**CTHT_0045250 Pre-mRNA splicing factor (Srp1)-like protein in Chaetomium thermophilum [G0S9B7]**

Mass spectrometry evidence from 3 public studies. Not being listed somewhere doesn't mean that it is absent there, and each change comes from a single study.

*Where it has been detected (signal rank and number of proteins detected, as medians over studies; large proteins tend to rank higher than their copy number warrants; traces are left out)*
  cultured cells — rank 1100 of 5000 (1 study)
  mycelium — rank 1100 of 3700 (1 study)

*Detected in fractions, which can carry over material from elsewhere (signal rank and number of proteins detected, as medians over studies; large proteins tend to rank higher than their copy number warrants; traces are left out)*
  cultured cells, high-molecular-weight SEC fractions — rank 190 of 3000 (1 study)